## ahcyl2 (Adenosylhomocysteinase-like 2b) in Danio rerio

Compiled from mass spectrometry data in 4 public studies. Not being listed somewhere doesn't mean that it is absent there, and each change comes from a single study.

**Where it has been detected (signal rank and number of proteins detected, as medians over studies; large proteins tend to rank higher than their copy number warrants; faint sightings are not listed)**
- atrium: rank 500 of 5300 (1 study)
- larva: rank 620 of 6000 (1 study)
- ventricle: rank 890 of 5000 (1 study)
- larval trunk: rank 1300 of 5700 (1 study)
- embryo: rank 2300 of 7700 (1 study)